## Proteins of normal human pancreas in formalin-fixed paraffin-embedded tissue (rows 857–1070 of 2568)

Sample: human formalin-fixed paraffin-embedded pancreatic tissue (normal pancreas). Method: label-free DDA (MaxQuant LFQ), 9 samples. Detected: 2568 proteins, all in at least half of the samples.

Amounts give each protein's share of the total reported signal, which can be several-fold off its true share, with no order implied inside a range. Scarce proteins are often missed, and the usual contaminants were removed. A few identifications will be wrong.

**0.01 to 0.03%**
ATP-binding cassette sub-family E member 1 (ABCE1) [P61221]; ATP-binding cassette sub-family F member 1 (ABCF1) [Q8NE71]; Palmitoyl-protein thioesterase ABHD10, mitochondrial (ABHD10) [Q9NUJ1]; Complex I assembly factor ACAD9, mitochondrial (ACAD9) [Q9H845]; Short/branched chain specific acyl-CoA dehydrogenase, mitochondrial (ACADSB) [P45954]; Acyl-coenzyme A thioesterase 1 (ACOT1/ACOT2) [Q86TX2]; Alpha-adducin (ADD1) [P35611]; Alpha-1,3/1,6-mannosyltransferase ALG2 (ALG2) [Q9H553].
Acidic leucine-rich nuclear phosphoprotein 32 family member A (ANP32A) [P39687]; Annexin A7 (ANXA7) [P20073]; Amine oxidase [copper-containing] 3 (AOC3) [Q16853]; AP-1 complex subunit gamma-1 (AP1G1) [O43747]; AP-2 complex subunit alpha-1 (AP2A1) [O95782]; AP-2 complex subunit alpha-2 (AP2A2) [O94973]; Apolipoprotein A-IV (APOA4) [P06727]; ADP-ribosylation factor-like protein 1 (ARL1) [P40616].
ADP-ribosylation factor-like protein 8B (ARL8B) [Q9NVJ2]; Actin-related protein 2/3 complex subunit 3 (ARPC3) [O15145]; Acid ceramidase (ASAH1) [Q13510]; Asparagine synthetase [glutamine-hydrolyzing] (ASNS) [P08243]; Atlastin-3 (ATL3) [Q6DD88]; Endoplasmic reticulum transmembrane helix translocase (ATP13A1) [Q9HD20]; Zinc-alpha-2-glycoprotein (AZGP1) [P25311]; Histone H2A (B2R5B6).
cDNA, FLJ93576, highly similar to Homo sapiens arylsulfatase E (chondrodysplasia punctata 1) (ARSE), mRNA (B2R7S0); 2-oxoisovalerate dehydrogenase subunit alpha, mitochondrial (BCKDHA) [P12694]; Biglycan (BGN) [P21810]; Transcription factor BTF3 homolog 4 (BTF3L4) [Q96K17]; Ester hydrolase C11orf54 (C11orf54) [Q9H0W9]; Complement component 1 Q subcomponent-binding protein, mitochondrial (C1QBP) [Q07021]; Caldesmon (CALD1) [Q05682]; F-actin-capping protein subunit alpha-2 (CAPZA2) [P47755].
Chymotrypsin-like elastase family member 2B (CELA2B) [P08218]; MICOS complex subunit MIC19 (CHCHD3) [Q9NX63]; Clathrin interactor 1 (CLINT1) [Q14677]; Clathrin light chain A (CLTA) [P09496]; Chymase (CMA1) [P23946]; N-acylneuraminate cytidylyltransferase (CMAS) [Q8NFW8]; Carboxymethylenebutenolidase homolog (CMBL) [Q96DG6]; Collagen alpha-1(I) chain (COL1A1) [P02452].
Catechol O-methyltransferase (COMT) [P21964]; COP9 signalosome complex subunit 4 (COPS4) [Q9BT78]; Cytochrome c oxidase subunit 6C (COX6C) [P09669]; Mast cell carboxypeptidase A (CPA3) [P15088]; Cysteine and glycine-rich protein 1 (CSRP1) [P21291]; C-terminal-binding protein 1 (CTBP1) [Q13363]; Cathepsin G (CTSG) [P08311]; Decorin (DCN) [P07585].
Probable ATP-dependent RNA helicase DDX5 (DDX5) [P17844]; Dehydrogenase/reductase SDR family member 7 (DHRS7) [Q9Y394]; ATP-dependent DNA/RNA helicase DHX36 (DHX36) [Q9H2U1]; 5-hydroxymethyl-dUMP N-hydrolase (DNPH1) [O43598]; Dipeptidyl peptidase 3 (DPP3) [Q9NY33]; Cytoplasmic dynein 1 intermediate chain 2 (DYNC1I2) [Q13409]; Enoyl-CoA delta isomerase 2 (ECI2) [O75521]; Eukaryotic translation initiation factor 2A (EIF2A) [Q9BY44].
Eukaryotic translation initiation factor 3 subunit D (EIF3D) [O15371]; Eukaryotic translation initiation factor 3 subunit H (EIF3H) [O15372]; Eukaryotic translation initiation factor 3 subunit M (EIF3M) [Q7L2H7]; Eukaryotic translation initiation factor 5 (EIF5) [P55010]; Eukaryotic translation initiation factor 5B (EIF5B) [O60841]; ER membrane protein complex subunit 1 (EMC1) [Q8N766]; Echinoderm microtubule-associated protein-like 2 (EML2) [O95834]; ERO1-like protein alpha (ERO1A) [Q96HE7].
Eukaryotic peptide chain release factor subunit 1 (ETF1) [P62495]; Fatty acid-binding protein 5 (FABP5) [Q01469]; rRNA 2'-O-methyltransferase fibrillarin (FBL) [P22087]; Ferritin light chain (FTL) [P02792]; 1,4-alpha-glucan-branching enzyme (GBE1) [Q04446]; Vitamin D-binding protein (GC) [P02774]; Pro-glucagon (GCG) [P01275]; Rab GDP dissociation inhibitor alpha (GDI1) [P31150].
Golgi apparatus protein 1 (GLG1) [Q92896]; GDP-mannose 4,6 dehydratase (GMDS) [O60547]; Guanine nucleotide-binding protein G(i) subunit alpha-2 (GNAI2) [P04899]; Golgi reassembly-stacking protein 2 (GORASP2) [Q9H8Y8]; Glycerol-3-phosphate dehydrogenase, mitochondrial (GPD2) [P43304]; Glutathione peroxidase 1 (GPX1) [P07203]; Eukaryotic peptide chain release factor GTP-binding subunit ERF3A (GSPT1) [P15170]; Glutathione S-transferase theta-1 (GSTT1) [P30711].
General transcription factor II-I (GTF2I) [P78347]; Very-long-chain (3R)-3-hydroxyacyl-CoA dehydratase 3 (HACD3) [Q9P035]; Hydroxyacylglutathione hydrolase, mitochondrial (HAGH) [Q16775]; HDHD3 [A0A024R837]; Sorbitol dehydrogenase (HEL-S-95n) [V9HW89]; Signal peptide peptidase (HM13) [Q8TCT9]; High mobility group protein B2 (HMGB2) [P26583]; Heterogeneous nuclear ribonucleoprotein H3 (HNRNPH3) [P31942].
Hypoxanthine-guanine phosphoribosyltransferase (HPRT1) [P00492]; Estradiol 17-beta-dehydrogenase 11 (HSD17B11) [Q8NBQ5]; Hydroxysteroid dehydrogenase-like protein 2 (HSDL2) [Q6YN16]; Heat shock protein beta-6 (HSPB6) [O14558]; Insulin-like growth factor-binding protein 2 (IGFBP2) [P18065]; Immunoglobulin heavy constant gamma 3 (IGHG3) [P01860]; Scaffold protein ILK (ILK) [Q13418]; Insulin (INS) [P01308].
Isochorismatase domain-containing protein 2 (ISOC2) [Q96AB3]; Inositol-3-phosphate synthase 1 (ISYNA1) [Q9NPH2]; Integrin alpha-6 (ITGA6) [P23229]; Integrin beta-1 (ITGB1) [P05556]; BTB/POZ domain-containing protein KCTD12 (KCTD12) [Q96CX2]; KH domain-containing, RNA-binding, signal transduction-associated protein 1 (KHDRBS1) [Q07666]; Galectin-2 (LGALS2) [P05162]; Galectin (LGALS3) [Q6NVH9].
Galectin-4 (LGALS4) [P56470]; Lipase maturation factor 2 (LMF2) [Q9BU23]; Microtubule-associated protein RP/EB family member 1 (MAPRE1) [Q15691]; Malignant T-cell-amplified sequence 1 (MCTS1) [Q9ULC4]; Methyl-CpG-binding protein 2 (MECP2) [P51608]; Transport and Golgi organization protein 1 homolog (MIA3) [Q5JRA6]; Myosin-14 (MYH14) [Q7Z406]; Unconventional myosin-Ib (MYO1B) [O43795].
Unconventional myosin-Id (MYO1D) [O94832]; Nascent polypeptide-associated complex subunit alpha (NACA) [Q13765]; NAD kinase 2, mitochondrial (NADK2) [Q4G0N4]; Nicotinamide phosphoribosyltransferase (NAMPT) [P43490]; Nucleosome assembly protein 1-like 4 (NAP1L4) [Q99733]; ATP-dependent (S)-NAD(P)H-hydrate dehydratase (NAXD) [Q8IW45]; NAD(P)H-hydrate epimerase (NAXE) [Q8NCW5]; Nck-associated protein 1 (NCKAP1) [Q9Y2A7].
Protein NDRG1 (NDRG1) [Q92597]; NADH dehydrogenase [ubiquinone] 1 alpha subcomplex subunit 10, mitochondrial (NDUFA10) [O95299]; Cytochrome c oxidase subunit NDUFA4 (NDUFA4) [O00483]; NADH dehydrogenase [ubiquinone] 1 alpha subcomplex subunit 5 (NDUFA5) [Q16718]; NADH dehydrogenase [ubiquinone] iron-sulfur protein 3, mitochondrial (NDUFS3) [O75489]; Protein NipSnap homolog 3A (NIPSNAP3A) [Q9UFN0]; Deaminated glutathione amidase (NIT1) [Q86X76]; Nucleolar protein 56 (NOP56) [O00567].
NSFL1 cofactor p47 (NSFL1C) [Q9UNZ2]; Nuclear migration protein nudC (NUDC) [Q9Y266]; Cleavage and polyadenylation specificity factor subunit 5 (NUDT21) [O43809]; Nuclear transport factor 2 (NUTF2) [P61970]; Oxysterol-binding protein 1 (OSBP) [P22059]; Ubiquitin thioesterase OTUB1 (OTUB1) [Q96FW1]; Platelet-activating factor acetylhydrolase IB subunit alpha2 (PAFAH1B2) [P68402]; Bifunctional phosphoribosylaminoimidazole carboxylase/phosphoribosylaminoimidazole succinocarboxamide synthetase (PAICS) [P22234].
Bifunctional 3'-phosphoadenosine 5'-phosphosulfate synthase 2 (PAPSS2) [O95340]; Propionyl-CoA carboxylase beta chain, mitochondrial (PCCB) [P05166]; Protein-L-isoaspartate(D-aspartate) O-methyltransferase (PCMT1) [P22061]; PDZ and LIM domain protein 1 (PDLIM1) [O00151]; Perilipin-3 (PLIN3) [O60664]; Pyridoxal phosphate homeostasis protein (PLPBP) [O94903]; Purine nucleoside phosphorylase (PNP) [P00491]; Guanine nucleotide-exchange factor SEC12 (PREB) [Q9HCU5].
Pre-mRNA-processing factor 19 (PRPF19) [Q9UMS4]; Proteasome subunit beta type-3 (PSMB3) [P49720]; Proteasome subunit beta type-4 (PSMB4) [P28070]; Proteasome subunit beta type-7 (PSMB7) [Q99436]; 26S proteasome regulatory subunit 4 (PSMC1) [P62191]; 26S proteasome non-ATPase regulatory subunit 13 (PSMD13) [Q9UNM6]; Prostaglandin E synthase 3 (PTGES3) [Q15185]; Prostaglandin F2 receptor negative regulator (PTGFRN) [Q9P2B2].
Transcriptional activator protein Pur-alpha (PURA) [Q00577]; Ras-related protein Rab-10 (RAB10) [P61026]; Ras-related protein Rab-1B (RAB1B/RAB1C) [Q9H0U4]; UV excision repair protein RAD23 homolog B (RAD23B) [P54727]; Ras-related protein Rap-1A (RAP1A) [P62834]; RNA-binding protein 25 (RBM25) [P49756]; Receptor expression-enhancing protein 5 (REEP5) [Q00765]; Ribosomal protein eL42-like (RPL36AL) [Q969Q0].
RuvB-like 1 (RUVBL1) [Q9Y265]; Protein S100-A4 (S100A4) [P26447]; Protein S100-A8 (S100A8) [P05109]; Phosphatidylinositol-3-phosphatase SAC1 (SACM1L) [Q9NTJ5]; Lysosome membrane protein 2 (SCARB2) [Q14108]; Succinate dehydrogenase [ubiquinone] iron-sulfur subunit, mitochondrial (SDHB) [P21912]; Protein transport protein Sec16A (SEC16A) [O15027]; Septin-7 (SEPTIN7) [Q16181].
Alpha-1-antichymotrypsin (SERPINA3) [P01011]; Serpin H1 (SERPINH1) [P50454]; Splicing factor 3B subunit 2 (SF3B2) [Q13435]; Sideroflexin-1 (SFXN1) [Q9H9B4]; Mitochondrial 2-oxoglutarate/malate carrier protein (SLC25A11) [Q02978]; Mitochondrial carnitine/acylcarnitine carrier protein (SLC25A20) [O43772]; Mitochondrial glutamate carrier 1 (SLC25A22) [Q9H936]; ADP/ATP translocase 3 (SLC25A6) [P12236].
Sorting nexin-2 (SNX2) [O60749]; Signal peptidase complex subunit 3 (SPCS3) [P61009]; Spermidine synthase (SRM) [P19623]; Signal recognition particle 14 kDa protein (SRP14) [P37108]; Serine/arginine-rich splicing factor 2 (SRSF2) [Q01130]; Lupus La protein (SSB) [P05455]; Translocon-associated protein subunit gamma (SSR3) [Q9UNL2]; Signal transducer and activator of transcription 3 (STAT3) [P40763].
Stomatin-like protein 2, mitochondrial (STOML2) [Q9UJZ1]; Serine-threonine kinase receptor-associated protein (STRAP) [Q9Y3F4]; Dolichyl-diphosphooligosaccharide--protein glycosyltransferase subunit STT3B (STT3B) [Q8TCJ2]; Activated RNA polymerase II transcriptional coactivator p15 (SUB1) [P53999]; TAR DNA-binding protein 43 (TARDBP) [Q13148]; Tubulin-specific chaperone A (TBCA) [O75347]; Testin (TES) [Q9UGI8]; Protein TFG (TFG) [Q92734].
Transforming growth factor-beta-induced protein ig-h3 (TGFBI) [Q15582]; Thy-1 membrane glycoprotein (THY1) [P04216]; Tubulointerstitial nephritis antigen-like (TINAGL1) [Q9GZM7]; Transmembrane emp24 domain-containing protein 4 (TMED4) [Q7Z7H5]; Lamina-associated polypeptide 2, isoform alpha (TMPO) [P42166]; Mitochondrial import receptor subunit TOM70 (TOMM70) [O94826]; Tumor protein D54 (TPD52L2) [O43399]; Tropomyosin alpha-1 chain (TPM1) [P09493].
Tropomyosin alpha-4 chain (TPM4) [P67936]; E3 ubiquitin/ISG15 ligase TRIM25 (TRIM25) [Q14258]; Tubulin alpha-4A chain (TUBA4A) [P68366]; Tubulin beta-6 chain (TUBB6) [Q9BUF5]; thioredoxin-disulfide reductase (NADPH) (TXNRD2) [Q17RE6]; Splicing factor U2AF 65 kDa subunit (U2AF2) [P26368]; Ubiquitin-like modifier-activating enzyme 5 (UBA5) [Q9GZZ9]; Ubiquitin-fold modifier-conjugating enzyme 1 (UFC1) [Q9Y3C8].
Regulator of nonsense transcripts 1 (UPF1) [Q92900]; Cytochrome b-c1 complex subunit 7 (UQCRB) [P14927]; Cytochrome b-c1 complex subunit 6, mitochondrial (UQCRH) [P07919]; Ubiquitin carboxyl-terminal hydrolase 14 (USP14) [P54578]; Non-selective voltage-gated ion channel VDAC3 (VDAC3) [Q9Y277]; Y-box-binding protein 3 (YBX3) [P16989].